Fjoh_2924, DNA 3'-5' helicase in Flavobacterium johnsoniae

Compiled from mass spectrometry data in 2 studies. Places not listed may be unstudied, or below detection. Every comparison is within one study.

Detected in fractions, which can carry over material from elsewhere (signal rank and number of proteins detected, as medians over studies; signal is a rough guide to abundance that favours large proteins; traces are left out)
- cultured cells, soluble fraction [rank 240 of 2400 (1 study)]
- cultured cells, membranes [rank 220 of 1800 (1 study)]
- cultured cells, outer membrane [rank 440 of 1800 (1 study)]